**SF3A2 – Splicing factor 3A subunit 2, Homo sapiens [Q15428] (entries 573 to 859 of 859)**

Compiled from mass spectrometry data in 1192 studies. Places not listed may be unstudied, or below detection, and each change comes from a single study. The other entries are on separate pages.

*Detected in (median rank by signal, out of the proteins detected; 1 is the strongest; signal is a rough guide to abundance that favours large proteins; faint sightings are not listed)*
  urothelial tumor cells: #1800 of 3700 (1 study)
  limbal epithelial stem cells: #1900 of 4100 (1 study)
  NCI-H660 cells: #2900 of 9500 (1 study)
  intestinal epithelial cell monolayers: #2200 of 5500 (1 study)
  SW1710 cells: #1500 of 2500 (1 study)
  AML blasts: #2300 of 5800 (2 studies, 1300 to 3200)
  HFF-1 cells (Homo sapiens with Monkeypox virus): #1700 of 3000 (1 study)
  SCC61 cells: #1700 of 3300 (1 study)
  cartilage chondrocytes: #1700 of 3100 (1 study)
  glioblastoma primary cells: #1700 of 3200 (1 study)
  ACHN cells: #1800 of 3400 (1 study)
  lung tumor: #2100 of 4700 (5 studies, 1200 to 2200)
  JSQ-3 cells: #1700 of 3300 (1 study)
  thyroid gland: #1900 of 4100 (2 studies, 1700 to 2200)
  KBM-7 cells: #2600 of 7500 (1 study)
  TIG-3 cells: #2500 of 6700 (1 study)
  organotypic epidermis: #2500 of 6700 (1 study)
  craniopharyngioma: #1800 of 3600 (1 study)
  skull bone marrow: #2000 of 4300 (1 study)
  BeWo b30 cells: #1900 of 4000 (1 study)
  meibomian gland carcinoma cells: #1900 of 3800 (1 study)
  vertebra: #2300 of 5700 (1 study)
  Ewing sarcoma xenograft tumors (Homo sapiens with Mus musculus): #2300 of 5600 (1 study)
  melanoma: #2700 of 7300 (3 studies, 1200 to 3000)
  ACH-3P cells: #1600 of 2600 (1 study)
  LM2 cells: #2700 of 7400 (1 study)
  kidney cortex: #2400 of 6200 (1 study)
  RT-112 cells: #1600 of 2600 (1 study)
  skull: #2000 of 4200 (2 studies, 1300 to 2800)
  bone marrow mesenchymal progenitor cells: #1800 of 3500 (1 study)
  H4 cells: #2200 of 5100 (1 study)
  interventricular septum: #2300 of 5400 (1 study)
  MNT-1 cells: #2400 of 5800 (2 studies, 1700 to 3100)
  H4 neuroglioma cells: #1900 of 3500 (1 study)
  adipose tissue mast cells: #1700 of 3000 (1 study)
  intestinal organoid monolayers (Homo sapiens with microbial community): #2500 of 6300 (1 study)
  skin fibroblasts: #2100 of 4400 (7 studies, 1400 to 4100)
  pancreatic islets: #2300 of 5200 (2 studies, 2200 to 2400)
  cytotrophoblast progenitor cells: #1700 of 2900 (1 study)
  MRC-5 cells (Homo sapiens with Simian adenovirus Y25 with Severe acute respiratory syndrome coronavirus 2): #2500 of 5900 (1 study)
  mature monocyte-derived dendritic cells (Homo sapiens with human herpesvirus 1): #2000 of 3800 (1 study)
  HPDE cells: #1600 of 2500 (1 study)
  coronary artery smooth muscle cells: #2000 of 3700 (2 studies, 1800 to 2100)
  aortic valve: #2000 of 3800 (1 study)
  microglia: #2800 of 7200 (1 study)
  meninges: #1800 of 3100 (1 study)
  skin: #2100 of 4200 (6 studies, 1700 to 2500)
  iPSC-derived microglia: #2700 of 6700 (2 studies, 2200 to 3200)
  DKFZ-BT40 cells: #2500 of 5600 (1 study)
  kidney tubules: #2400 of 5000 (1 study)
  foreskin fibroblasts: #1800 of 3000 (3 studies, 1400 to 2900)
  cerebellum: #1900 of 3100 (2 studies, 1700 to 2000)
  bone marrow plasma cells: #2400 of 4900 (2 studies, 2100 to 2700)
  IMR-90 cells: #2900 of 7500 (1 study)
  QH cells: #2000 of 3500 (1 study)
  skin-derived mast cells: #2200 of 4100 (1 study)
  urinary bladder: #2300 of 4600 (1 study)
  DU145 cells: #2700 of 6200 (2 studies, 1500 to 4000)
  vertebra bone marrow: #2600 of 5400 (1 study)
  OVSAHO cells: #2500 of 5000 (1 study)
  transplanted colon organoids: #2400 of 4700 (1 study)
  hepatocytes: #2500 of 5100 (3 studies, 1900 to 3100)
  gingival fibroblasts (Homo sapiens with Human alphaherpesvirus 1): #2600 of 5200 (1 study)
  monocytes (Homo sapiens with Zika virus): #1900 of 2800 (1 study)
  CaOV3 cells: #2500 of 5000 (1 study)
  ECRF24 cells: #2100 of 3300 (1 study)
  proximal tubular epithelial cells: #2900 of 6400 (1 study)
  primary hepatocytes: #2700 of 5400 (2 studies, 2300 to 3000)
  blood neutrophils: #2300 of 3900 (6 studies, 1300 to 2900)
  RPTEC/TERT1 cells: #2300 of 4000 (1 study)
  honeycomb cyst airway: #2200 of 3500 (1 study)
  kidney tubulointerstitium: #3000 of 6800 (1 study)
  brain microvascular endothelial cells: #2700 of 5300 (3 studies, 2000 to 3000)
  liver: #2600 of 4900 (13 studies, middle half 2200 to 2700)
  KURAMOCHI cells: #2600 of 5100 (1 study)
  NIH:OVCAR-3 cells: #2600 of 4900 (1 study)
  breast: #3000 of 6600 (2 studies, 1800 to 4200)
  mammary xenograft tumor (Homo sapiens with Mus musculus): #3300 of 8100 (1 study)
  fibroblasts (Homo sapiens with Murine respirovirus): #3200 of 7300 (1 study)
  cardiac fibroblasts: #2300 of 3900 (1 study)
  bone marrow mesenchymal stromal cells: #2600 of 4800 (2 studies, 1600 to 3600)
  patient-derived tumoroids: #3100 of 6600 (1 study)
  right atrium: #2700 of 5200 (2 studies, 2600 to 2900)
  retinal pigment epithelium: #3200 of 7100 (1 study)
  synovial membrane: #3200 of 7000 (1 study)
  kidney: #2600 of 4500 (3 studies, 1100 to 3200)
  THP-1 cells (Homo sapiens with Mycobacterium marinum): #2100 of 3100 (1 study)
  DKFZ-BT66 cells: #2900 of 5700 (1 study)
  paraganglioma: #2300 of 3500 (1 study)
  exocrine pancreas parenchyma: #3000 of 5900 (1 study)
  colon mucosa: #2500 of 4200 (3 studies, 2000 to 2600)
  thoracic aorta: #3200 of 6800 (1 study)
  ovarian carcinoma: #2600 of 4400 (1 study)
  hepatocyte spheroids: #2200 of 3200 (1 study)
  heart: #2600 of 4200 (1 study)
  cancer-associated fibroblasts: #3200 of 6700 (2 studies, 2900 to 3600)
  jejunal mucosa: #3200 of 6400 (1 study)
  dental pulp stem cells: #2600 of 4400 (1 study)
  soleus muscle: #2700 of 4700 (2 studies, 2300 to 3200)
  skeletal muscle myotubes: #2300 of 3300 (1 study)
  metastatic pancreatic ductal adenocarcinoma tumor: #3300 of 7000 (1 study)
  intracellular in epithelial cells (Pseudomonas aeruginosa with Homo sapiens): #2600 of 4200 (1 study)
  placenta barrier model: #3400 of 7000 (1 study)
  endometrium: #2600 of 4000 (1 study)
  hippocampal graft (Homo sapiens with Mus musculus): #3600 of 7600 (1 study)
  rectal cancer: #2600 of 4000 (1 study)
  differentiated neural progenitor cells: #3200 of 5900 (1 study)
  left atrium: #3100 of 5300 (1 study)
  pleura: #3200 of 5500 (1 study)
  colon goblet cells: #3600 of 6800 (1 study)
  synovial fibroblasts: #3400 of 6000 (1 study)
  anterior lens capsule: #3300 of 5500 (1 study)
  jejunal enteroids: #3600 of 6700 (1 study)
  brain: #3200 of 5100 (3 studies, 1600 to 3500)
  left ventricle: #3500 of 6100 (2 studies, 3000 to 4000)
  adrenal gland: #3800 of 6900 (2 studies, 2700 to 4800)
  hippocampus: #3300 of 5300 (1 study)
  prefrontal cortex: #4300 of 8500 (1 study)
  myocardium: #3800 of 6000 (1 study)
  CA1 region of hippocampus: #3700 of 5300 (1 study)
  white matter: #4200 of 6900 (1 study)
  mesangial cells: #4700 of 6800 (1 study)

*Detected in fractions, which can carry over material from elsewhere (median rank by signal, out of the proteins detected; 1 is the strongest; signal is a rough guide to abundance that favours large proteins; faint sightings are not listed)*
  U937 cells, culture medium: #140 of 2100 (1 study)
  HEK293F cells, nucleus: #270 of 5100 (1 study)
  U2OS cells, chromatin: #360 of 3600 (2 studies, 230 to 490)
  pancreatic cancer cell lines, nucleus: #330 of 2800 (1 study)
  U2OS cells, nucleus: #320 of 2300 (2 studies, 270 to 370)
  foreskin fibroblasts, nucleus: #450 of 4500 (1 study)
  fibroblasts, nucleus: #570 of 6600 (1 study)
  SU-DHL-5 cells, chromatin: #450 of 3400 (1 study)
  fibroblasts, nucleus (Homo sapiens with Murine respirovirus): #640 of 6600 (1 study)
  MDA-MB-231 cells, nucleus: #550 of 4600 (1 study)
  KBM-7 cells, chromatin: #460 of 3200 (1 study)
  rhabdomyosarcoma cells, membranes: #580 of 4500 (1 study)
  naive pluripotent stem cells, chromatin: #660 of 5600 (1 study)
  pancreatic cancer cell lines, cell surface: #540 of 3600 (1 study)
  Jurkat cells, nucleus: #390 of 1900 (1 study)
  fibroblasts, mitochondria: #450 of 2300 (1 study)
  HAP1 cells, nucleus: #480 of 2400 (1 study)
  A549 cells, nucleus: #390 of 1500 (1 study)
  RPE1 cells, chromatin: #700 of 4600 (1 study)
  HL-60 cells, nucleus: #440 of 1900 (1 study)
  REH cells, nucleus: #390 of 1400 (1 study)
  U2OS cells, microtubule-enriched residue: #580 of 2800 (1 study)
  HEK293 cells, nucleoplasm: #700 of 3700 (2 studies, 600 to 810)
  Jurkat cells, extracellular vesicles: #460 of 1600 (1 study)
  HCT116 cells, nucleus: #610 of 2700 (3 studies, 310 to 640)
  HEK293 cells, Sarkosyl-soluble fraction: #690 of 3300 (1 study)
  MDA-MB-231 cells, mitochondria: #560 of 2100 (1 study)
  kidney organoids, cellular fraction: #810 of 4100 (1 study)
  kidney organoids, extracellular matrix: #760 of 3500 (1 study)
  BV-173 cells, cell surface: #660 of 2500 (1 study)
  NGP cells, plasma membrane: #980 of 5500 (1 study)
  HEK293 cells, chromatin: #910 of 4500 (1 study)
  ASC52telo cells, extracellular vesicles: #840 of 3700 (1 study)
  SH-SY5Y cells, cell surface: #660 of 2300 (1 study)
  engineered vascular tissue, ECM-enriched extract (guanidine): #1200 of 7800 (1 study)
  BLaER1 cells, chromatin: #1100 of 4800 (1 study)
  AMO-1 cells, cell surface: #980 of 3400 (1 study)
  K562 cells, lysosomal insoluble fraction: #1000 of 3600 (1 study)
  HEK293 cells, soluble fraction: #1200 of 4200 (1 study)
  iPSC-derived cardiac fibroblast matrix, decellularized extracellular matrix: #1400 of 5700 (1 study)
  K562 cells, NP-40-soluble fraction: #1300 of 5400 (1 study)
  glioblastoma cells, mitochondria-associated membranes: #1600 of 7500 (1 study)
  IMR-90 cells, soluble fraction: #1700 of 7100 (1 study)
  LS1034 cells, culture medium: #1600 of 5700 (1 study)
  engineered vascular tissue, soluble extract: #2100 of 8100 (1 study)

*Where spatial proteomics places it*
  nucleus: U2OS cells, NCI-H1568 cells, NCI-H1975 cells, NCI-H2009 cells, NCI-H727 cells, liver, HEK293 cells, SGBS adipocytes, SGBS preadipocytes, THP-1 cells, iNeurons, CFBE41o- cells

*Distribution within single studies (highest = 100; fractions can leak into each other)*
  haematopoietic and lymphoid cancer cell lines 100, autonomic ganglia cancer cell lines 99, upper aerodigestive tract cancer cell lines 74, bone cancer cell lines 73, down to thyroid cancer cells 32
  embryoid bodies 100, induced pluripotent stem cells 86, foreskin fibroblasts 56
  induced pluripotent stem cells 100, HT-29 cells 67, RKO cells 46
  BV-173 cells cell surface 100, SUP-B15 cells cell surface 62, KOPN-8 cells cell surface 62, SEM cells cell surface 44, down to TOM-1 cells cell surface 29
  Kasumi-1 cells 100, PLB-985 cells 82, RS4;11 cells 81, U-937 cells 80, down to MM6 cells 45
  RPMI-7951 cells 100, A375 cells 88, G-361 cells 71, SK-MEL-1 cells 56, down to SK-MEL-3 cells 46
  KYSE-270 cells 100, COR-L24 cells 57, SU.86.86 cells 46, TT cells 36
  embryonic stem cells 100, 2102Ep cells 76, foreskin fibroblasts 23
  induced pluripotent stem cells 100, iPSC-derived endothelial cells 40, HUVEC 21
  stromal vascular fraction 100, white adipose tissue 67, adipocytes 33
  AsPC-1 cells 100, SW1990 cells 96, MIA PaCa-2 cells 80, PANC-1 cells 69, down to Panc 10.05 cells 42
  NCI-H23 cells culture medium 100, NCI-H1975 cells culture medium 56, NCI-H1437 cells culture medium 40
  PANC-1 cells 100, PANC-1 and stellate cell co-culture 88, pancreatic stellate cells 39

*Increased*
  human cerebral organoids derived from stem cells | day 25 vs day 0 of differentiation | 1.3x (n=4)
  colorectal carcinoma tissue vs colorectal adenoma tissue | colorectal cancer vs adenoma | 1.6x (n=30)
  human HT-29 colorectal adenocarcinoma cells | 25 µM mitragynine (24 h) vs DMSO vehicle | 1.5x (n=5)
  human induced pluripotent stem cells 201B7 vs human dermal fibroblasts HDF1388 in culture | iPSC 201B7 vs parental dermal fibroblasts | 2.5x (n=3)
  liver tissue from patients with hepatocellular carcinoma | hepatocellular carcinoma tumor vs adjacent non-tumor tissue | 1.8x (n=124)
  human MO3.13 oligodendroglial cell line | PMA (96 h) vs untreated | 1.6x (n=3)
  extracellular vesicles secreted by human MOLM-14 acute myeloid leukemia cells | 100 nM crenolanib vs DMSO control | 1.4x (n=3)
  extracellular vesicles secreted by human MOLM-14 acute myeloid leukemia cells | 10 nM crenolanib plus 50 nM HPI-1 vs DMSO control | 1.4x (n=3)
  3D aggregates of human embryonic stem cell-derived cardiomyocytes (H9 line), 60 days old | sham-irradiated cultures at 7 days vs 1 day | 1.7x (n=5)
  human SW620 colorectal adenocarcinoma cells vs human SW480 colorectal adenocarcinoma cells | SW620 vs SW480 cells | 1.3x (n=3)
  human SW620 colorectal adenocarcinoma cells | Pladienolide B (1.5 nM, 48 h) vs untreated | 1.3x (n=3)
  chromatin fraction of human U2OS cells | H2O2 (60 min) vs untreated | 1.5x (n=4)

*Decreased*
  human A1847 ovarian cancer cells | dBET6-resistant vs parental | 1.6x (n=4)
  human A549 cells | influenza A virus infection (18 h) vs mock | 1.6x (n=3)
  primary human brain microvascular endothelial cells expanded in culture | 100 µM paraquat (24 h) vs untreated | 1.5x (n=3)
  human cerebral organoids derived from stem cells | day 120 vs day 0 of differentiation | 1.4x (n=4)
  normal human dermal fibroblasts cultured in vitro | conversion into adipocyte-like cells vs non-converted fibroblasts | 2.3x (n=6)
  human HCT116 colorectal cancer cells | CSC-enriched spheroids in serum-free 3D culture vs adherent parental cells in serum-containing medium | 1.6x (n=3)
  human FreeStyle 293-F (HEK293) suspension cells | AAV5 triple transfection (72 h) vs mock transfection | 1.7x (n=3)
  human induced pluripotent stem cells undergoing hepatogenic differentiation | day 12 of hepatogenic differentiation vs day 0 undifferentiated | 2.3x (n=4)
  human induced pluripotent stem cells undergoing hepatogenic differentiation | day 12 of HC3X differentiation vs day 0 undifferentiated | 2.6x (n=4)
  human induced pluripotent stem cells undergoing hepatogenic differentiation | day 20 of HC3X differentiation vs day 0 undifferentiated | 2.9x (n=4)
  human hTERT RPE-1 retinal pigment epithelial cells | ionizing radiation-induced senescence vs proliferating cells | 2.1x (n=4)
  NP-40-insoluble fraction of human IMR90 lung fibroblasts | replicative senescent vs proliferative | 1.6x (n=4)
  human hiPSC-derived Ngn2-induced neurons vs human hiPSCs | Ngn2-induced neurons (18 days) vs hiPSCs | 1.6x (n=2)
  H9 human embryonic stem cells differentiating into induced neurons by NGN2 induction | day 2 vs day 0 of neuronal differentiation | 1.4x (n=2)
  human iPSC-derived NGN2-induced glial-free excitatory neurons (igNeurons) differentiated from iPSCs | day 21 vs day 15 of differentiation | 1.6x (n=3)
  human iPSC-derived NGN2-induced glial-free excitatory neurons (igNeurons) differentiated from iPSCs | day 40 neurons vs undifferentiated iPSCs | 4.3x (n=3)
  human iPSC-derived cells carrying doxycycline-inducible NGN2, cultured feeder-free | day 7 of neuronal induction vs undifferentiated iPSCs | 1.6x (n=3)
  human iPSC-derived cells carrying doxycycline-inducible NGN2, cultured feeder-free | day 14 of neuronal induction vs undifferentiated iPSCs | 1.7x (n=3)
  human iPSC-derived cardiomyocytes | day 60 vs day 5 of maturation, wild type | 2.7x (n=3)
  human iPSC-derived cardiomyocytes | day 60 vs day 5 of maturation, cTnC D65A mutant | 3.8x (n=3)
  human iPSC-derived endothelial cells vs human induced pluripotent stem cells | iPSC-derived endothelial cells (day 21) vs undifferentiated iPSCs | 2.4x (n=3)
  human Ff-I01 iPSCs differentiated into hepatocyte-like cells in 2D culture | day 21 of differentiation vs day 0 iPSCs | 1.6x (n=3)
  human jejunal enteroids derived from adult stem cells | apical-out suspension culture vs Matrigel culture, both in differentiation medium for 6 days | 2.3x (n=4)
  lysosomes isolated by Lyso-IP from human K562 CRISPRi cells (total lysosomal extract) | MYLIP knockdown vs non-targeting control | 1.4x (n=3)
  lysosomes isolated by Lyso-IP from human K562 CRISPRi cells (total lysosomal extract) | ATP6V1E1 knockdown vs non-targeting control | 2.2x (n=3)
  immortalized human KM155C25 skeletal muscle satellite cells | differentiation day 4 (96 h) vs proliferating myoblasts (day -1) | 1.4x (n=3)
  airway cells laser-microdissected from human lung tissue sections | fibrotic uninvolved airways vs non-fibrotic control airways | 1.7x (n=6)
  airway cells laser-microdissected from human lung tissue sections | fibrotic honeycomb airways vs non-fibrotic control airways | 2.4x (n=6)
  human MDA-MB-231 breast cancer cells | palbociclib (7 days) vs DMSO, in serum-containing medium | 2x (n=2)
  human MDA-MB-231 breast cancer cells | palbociclib (7 days) vs DMSO, serum-free medium for the last 24 h | 1.8x (n=3)
  immortalized human skeletal muscle cells (7304.1 line) in differentiation medium vs immortalized human skeletal muscle cells (7304.1 line) in proliferation medium | differentiation medium vs proliferation medium | 1.8x (n=3)
  iPSC-derived neural stem cells from human donors | 3D neurosphere culture vs 2D monolayer culture | 1.4x (n=5)
  pancreatic cells differentiated in vitro from human embryonic stem cell line HUES8 | day 59 duct-like organoids vs day 13 pancreatic progenitors | 1.7x (n=3)
  human ReNcell neural stem cells differentiated into neurons | day 8 vs day 0 of neuronal induction, 2D culture | 1.6x (n=2)
  human ReNcell neural stem cells differentiated into neurons | day 18 vs day 0 of neuronal induction, 2D culture | 1.7x (n=2)
  human ReNcell neural stem cells differentiated into neurons | day 8 vs day 0 of neuronal induction, 3D culture | 1.5x (n=2)
  human ReNcell neural stem cells differentiated into neurons | day 18 vs day 0 of neuronal induction, 3D culture | 2.3x (n=2)
  full-thickness skin biopsies from leg wounds of healthy older adults | 2 days after wounding vs 1 day after wounding | 1.9x (n=14)
  full-thickness skin biopsies from leg wounds of healthy older adults | 7 days after wounding vs 1 day after wounding | 1.7x (n=14)

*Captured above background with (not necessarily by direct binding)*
  RIME pull-downs from human 42D enzalutamide-resistant prostate cancer cells | ARNTL pull-down vs IgG, enzalutamide-resistant 42D cells | 2.7x (n=4)
  anti-V5 pull-downs from human A549 cells expressing doxycycline-induced V5-tagged proteins | V5-MX2 pull-down vs V5-EGFP pull-down, both after IFNα | quantified only in MX2 IFN (n=3)
  human cerebrospinal fluid peptides in the flow-through of mixed-mode anion exchange glycopeptide enrichment | nanoparticle set A enrichment vs no nanoparticles | quantified only in Nanoparticle A (n=2)
  human cerebrospinal fluid peptides in the flow-through of mixed-mode anion exchange glycopeptide enrichment | nanoparticle set B enrichment vs no nanoparticles | quantified only in Nanoparticle B (n=2)
  immunoprecipitates from cultured human cells carrying a control Renilla sgRNA | DHX15 pull-down vs control IgG | 39x (n=3)
  anti-GFP pull-downs from human HCT116 cells | UTP4-GFP pull-down vs control | 5.8x (n=3)
  streptavidin pull-downs from human HCT116 cells | RPN11-biotin pull-down vs untagged wild-type control, not crosslinked | 2.3x (n=2)
  anti-HA pull-downs from human HEK293 cells | P44L HA-N-MYC pull-down vs control pull-down | 2.3x (n=2)
  anti-GFP pull-downs from human HEK293-derived cells | TTC33-EGFP pull-down vs non-tagged control | quantified only in TTC33-EGFP (n=3)
  pull-downs from human HEK293 cells | MBP-TTC33 pull-down vs empty-vector control | 160x (n=2)
  Strep-tag pull-downs from human HEK293T cell lysate with recombinant H1.2 bait vs Strep-tag pull-downs from human HEK293T cell lysate with no bait protein | H1.2 pull-down vs beads only | 17x (n=3)
  anti-GFP pull-downs from human HEK293T cells transiently expressing GFP-fusion proteins | GFP-TRIB2 pull-down vs GFP alone | 4x (n=3)
  streptavidin pull-downs of biotinylated proteins from human HEK293T cells expressing BioID-Myc constructs | BioID-Myc-EYA4 pull-down vs BioID-Myc alone | 2.6x (n=4)
  anti-GFP pull-downs from human HEK293T cells expressing EGFP-RBM10 vs anti-GFP pull-downs from human HEK293T cells expressing EGFP | EGFP-RBM10 pull-down vs EGFP alone, both untreated | quantified only in RBM10 untreated (n=3)
  immunoprecipitates from human HEK293T cells | anti-GFP vs anti-IgG pull-down, cells expressing mRFP-Q74 and GFP-SPP | quantified only in anti-GFP, Q74+SPP (n=3)
  streptavidin bead pull-downs from lysate of human INA-6 myeloma cells | probe BG135 pull-down vs control beads | 6.9x (n=3)
  anti-FLAG pull-downs from nuclear extract of human induced pluripotent stem cells | MBD3-3xFLAG pull-down vs untagged control pull-down | quantified only in MBD3-FLAG (n=3)
  RIME pull-downs from human LNCaP prostate cancer cells | ARNTL pull-down vs IgG, cells in FBS | 4.5x (n=4)
  RIME pull-downs from human LNCaP prostate cancer cells | ARNTL pull-down vs IgG, cells treated with enzalutamide for 48 h | 3x (n=4)
  co-immunoprecipitations from nuclear fractions of human LNCaP-AR cells | anti-BAF155 pull-down vs rabbit IgG control | quantified only in BAF155 LNCaP-AR (n=2)
  KMT2A-rearranged B-cell precursor acute lymphoblastic leukemia patient-derived xenograft cells isolated from spleens of NSG mice | surface biotinylation pull-down vs non-biotinylated control | quantified only in Biotinylated (n=11)
  pull-downs from nuclear and chromatin lysates of human THP-1 cells | CDK11 pull-down vs rabbit IgG, OTS964-treated cells | quantified only in CDK11 OTS964 (n=3)
  EdU-labelled nascent chromatin captured by iPOC from human U2OS cells | EdU-labelled nascent chromatin capture vs no-EdU control | 3.6x (n=6)
  streptavidin pull-downs from human U2OS Flp-In T-REx cells expressing TurboID fusions, induced with tetracycline for 24 h | TurboID-TAp53β pull-down vs TurboID alone | 3.5x (n=3)
  streptavidin pull-downs from human U2OS Flp-In T-REx cells expressing TurboID fusions, induced with tetracycline for 24 h | TurboID-Δ133p53α pull-down vs TurboID alone | 2.3x (n=3)
  immunoprecipitates from human U2OS cells | MCL1 pull-down vs control IgG, in control siRNA cells | 2.1x (n=3)
  immunoprecipitates from human U2OS cells | MCL1 pull-down vs control IgG, in HUWE1 siRNA cells | quantified only in MCL1 IP, HUWE1 knockdown (n=3)

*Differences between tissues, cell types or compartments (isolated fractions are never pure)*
  Homo sapiens | embryonal carcinoma cells vs foreskin fibroblasts | 3.6x higher (n=3)
  Homo sapiens A549 cells | late vs early endosomes, infected without amphotericin B | 1.9x lower (n=3)
  Homo sapiens | primary adipocytes vs stromal vascular fraction | 2.9x lower (n=7)
  Homo sapiens CD4+ T cells | nucleus vs cytosol, resting cells | 4.3x higher (n=3)
  cortical brain tissue of healthy adult humans | isolated cerebral vessels vs bulk cortical tissue | 3.2x higher (n=4)
  Homo sapiens cultured cells | nucleus vs cytoplasm in mock-infected cells | 12x higher (n=4)
  Homo sapiens | embryonic stem cells vs foreskin fibroblasts | 3.6x higher (n=3)
  Homo sapiens | fibroblasts vs iPSCs | 1.5x lower (n=3)
  Homo sapiens | foreskin fibroblasts vs H9 embryonic stem cells | 1.5x lower (n=3)
  Homo sapiens | foreskin fibroblasts vs HS980 embryonic stem cells | 1.5x lower (n=3)
  Homo sapiens foreskin fibroblasts | nuclear vs cytoplasmic fraction, mock-infected | 24x higher (n=3)
  Homo sapiens HEK293F cells | nuclear fraction vs cytoplasmic fraction | 13x higher (n=4)
  human HEK293T cells expressing cleavable epitope-tagged SEC61b | microsomes vs cell lysate | 1.4x higher (n=3)
  Homo sapiens | HT-29 cells vs iPSCs | 1.4x lower (n=3)
  Homo sapiens | HUVECs vs iPSCs | 3.8x lower (n=3)
  sorted cells of the IDH1-mutant astrocytoma-derived line LGG275 after growth factor withdrawal | CD44-negative GLAST-negative oligodendrocyte-like cells vs CD44-positive GLAST-positive astrocyte-like cells | 1.5x higher (n=3)
  Homo sapiens | RKO cells vs iPSCs | 2.2x lower (n=3)
  Homo sapiens | skull vs pelvis | 1.8x lower (n=15)

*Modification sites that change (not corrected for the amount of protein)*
  K101 acetylation (Q15428): human HAP1 cells | HDAC3 knockout with catalytically inactive HDAC3 vs wild type | 1.5x higher (n=3)
  K194 acetylation (Q15428): human HAP1 cells | HDAC3 knockout with catalytically inactive HDAC3 vs wild type | 1.4x higher (n=3)
  K76 acetylation (Q15428): human HAP1 cells | HDAC3 knockout with catalytically inactive HDAC3 vs wild type | 1.8x higher (n=3)
  S13 phosphorylation (Q15428): human PANC-1 pancreatic carcinoma cells | vvDD-IL2 vaccinia virus infection vs mock | 2.4x higher (n=4)
  S13 phosphorylation (Q15428): human RPE1 epithelial cells | DYRK1B-SFB overexpression (doxycycline, 36 h) vs DYRK1B control line | 1.8x higher (n=2)
  S13 phosphorylation (Q15428): human RPE-1 retinal pigment epithelial cells | DYRK1A(WT)-SFB overexpression vs parental | 1.4x lower (n=4)
  S153 phosphorylation (Q15428): human BL-2 Burkitt lymphoma cells | 30 min anti-IgM stimulation vs unstimulated, both with DMSO solvent | 1.6x higher (n=2)
  S22 phosphorylation (Q15428): human PANC-1 pancreatic carcinoma cells | vvDD-IL2 vaccinia virus infection vs mock | 1.6x higher (n=4)
  Y155 phosphotyrosine (Q15428): human TMD8 lymphoma cells expressing BTK | BTK L528W vs wild-type BTK, both DMSO-treated | 1.8x lower (n=2)
  Y155 phosphotyrosine (Q15428): human TMD8 lymphoma cells expressing BTK | pirtobrutinib vs DMSO in wild-type BTK cells | 1.5x lower (n=2)